B2M Beta-2-microglobulin, Chlorocebus sabaeus

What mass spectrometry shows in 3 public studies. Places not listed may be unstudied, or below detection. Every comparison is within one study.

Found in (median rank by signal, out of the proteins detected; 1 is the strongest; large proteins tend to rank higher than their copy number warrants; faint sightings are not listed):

• COS-7 cells  rank 200 of 7900 (1 study)
• Vero E6 cells  rank 2300 of 5100 (2 studies, 670 to 4000)
• Vero E6 cells (Chlorocebus sabaeus with Severe acute respiratory syndrome coronavirus 2)  rank 2500 of 5200 (2 studies, 1100 to 4000)